# Zebrafish larvae treated with the MNK2-binding compound CID661578 versus DMSO: negative-mode HILIC metabolomics

CID661578 promotes beta-cell regeneration in zebrafish. It binds the kinase MNK2 and blocks its association with eIF4G in the cap-binding translation initiation complex, which increases protein synthesis. Larvae were kept in 10 µM compound or DMSO from 4 to 5 days post-fertilization. Pools of ten whole larvae were then extracted with methanol and profiled by HILIC Orbitrap LC-MS in negative ion mode.

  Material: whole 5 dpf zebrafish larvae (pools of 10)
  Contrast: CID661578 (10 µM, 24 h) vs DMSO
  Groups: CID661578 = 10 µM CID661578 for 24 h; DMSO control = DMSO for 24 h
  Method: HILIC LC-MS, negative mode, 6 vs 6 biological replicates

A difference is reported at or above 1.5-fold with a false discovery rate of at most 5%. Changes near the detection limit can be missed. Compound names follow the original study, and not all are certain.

Of 173 compounds compared, 15 were higher and 14 lower in “CID661578” than in “DMSO control”.

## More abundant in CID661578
name	fold	consistent_replicates	q
Deoxyuridine	9.2×	6/6	1e-05
Glucuronic acid 1-phosphate	5.6×	6/6	9e-06
Thymidine	5.4×	6/6	0.0003
Methylcitric acid	3.4×	6/6	8e-07
beta-Hydroxy-beta-methylbutyric acid	3.4×	6/6	0.002
Tryptophan	2.5×	6/6	8e-07
Hypotaurine	2.3×	6/6	0.003
Carnosine	2.1×	6/6	0.04
Pentitol	1.9×	6/6	5e-05
Gulonic acid	1.8×	6/6	2e-05
Deoxyinosine	1.8×	6/6	0.02
Xanthine	1.7×	6/6	0.003
Cytidine	1.6×	6/6	0.003
CMP	1.6×	6/6	0.02
Glucosamine 6-phosphate	1.5×	6/6	0.02

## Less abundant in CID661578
molecule	fold	consistent_replicates	q
Fructosylglycine	8.7×	6/6	0.001
Taurodeoxycholic acid or Taurochenodeoxycholic acid	5×	6/6	1e-06
Adrenochrome or Hippuric acid	4×	6/6	1e-06
Erythrulose	3.3×	6/6	3e-05
Glucose	2.5×	6/6	5e-05
Pantothenic acid	2.4×	6/6	0.0003
2-Methylglutaconic acid	1.9×	6/6	0.0002
N-Formylanthranilic acid or Noradrenochrome	1.8×	6/6	0.0009
GTP	1.7×	6/6	0.006
ATP	1.7×	6/6	0.02
UTP	1.6×	6/6	0.02
Glutamic acid	1.6×	6/6	0.003
CTP	1.6×	6/6	0.04
2-Oxoglutaric acid	1.5×	6/6	0.02

Free glucose is lower with treatment, as are glutamate and 2-oxoglutarate. All four nucleoside triphosphates (ATP, GTP, UTP and CTP) drop by about 1.6 to 1.7-fold, consistent with higher energy and nucleotide use during heightened translation. In contrast, the pyrimidine deoxynucleosides deoxyuridine and thymidine rise several-fold.